**Arabidopsis thaliana BFA1 BIOGENESIS FACTOR REQUIRED FOR ATP SYNTHASE 1**

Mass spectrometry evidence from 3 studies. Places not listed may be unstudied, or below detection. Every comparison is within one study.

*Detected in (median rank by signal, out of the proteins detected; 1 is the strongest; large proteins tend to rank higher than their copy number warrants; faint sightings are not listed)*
- leaf  #2000 of 3700 (1 study)

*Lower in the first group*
- var1-1 mutant vs wild type, under cold stress at 12 °C — whole Arabidopsis thaliana plants — 3.6-fold (n=3)
- proUBQ10::sfGFP-MfnG (OMY-producing) vs wild type — shoots of 14-day-old Arabidopsis thaliana seedlings grown on MS Gelzan plates — 1.7-fold (n=3)